# Rho GTPase-activating protein 44 (Arhgap44), Rattus norvegicus [F1LQX4]

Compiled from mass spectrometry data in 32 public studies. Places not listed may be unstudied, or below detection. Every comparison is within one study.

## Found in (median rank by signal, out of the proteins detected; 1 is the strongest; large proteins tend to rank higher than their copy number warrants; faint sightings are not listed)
  medial prefrontal cortex — no. 820 of 4500 (1 study)
  medial amygdala — no. 1100 of 4500 (1 study)
  lateral septum — no. 1200 of 3800 (1 study)
  hippocampus — no. 1400 of 4600 (8 studies, middle half 1200 to 1600)
  frontal cortex — no. 1600 of 5800 (2 studies, 1500 to 1600)
  neocortex — no. 1200 of 3300 (1 study)
  neurointermediate lobe of pituitary — no. 2100 of 7400 (2 studies, 2000 to 2200)
  brain — no. 1400 of 3300 (8 studies, middle half 1200 to 1600)
  visual cortex — no. 1100 of 1900 (1 study)
  nucleus accumbens — no. 2000 of 5900 (2 studies, 1300 to 2700)
  spinal cord — no. 2100 of 6200 (3 studies, 1700 to 2800)
  cerebellar white matter — no. 1900 of 4900 (1 study)
  cerebellum molecular layer — no. 2100 of 5100 (1 study)
  cerebral cortex — no. 1900 of 3900 (1 study)
  trigeminal ganglion — no. 2700 of 4800 (1 study)
  INS-1E cells — no. 6200 of 10000 (1 study)

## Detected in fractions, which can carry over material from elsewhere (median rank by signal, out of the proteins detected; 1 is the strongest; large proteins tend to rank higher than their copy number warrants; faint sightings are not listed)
  frontal cortex, synaptosomes — no. 1400 of 6700 (1 study)

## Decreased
  7-day myotubes vs undifferentiated myoblasts — membrane-enriched fraction of rat L6 myoblast cell line differentiated into myotubes — 1.4× (n=3)

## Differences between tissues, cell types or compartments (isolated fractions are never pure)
  cytoplasm vs total lysate — Rattus norvegicus INS-1E cells — 2.1× higher (n=3)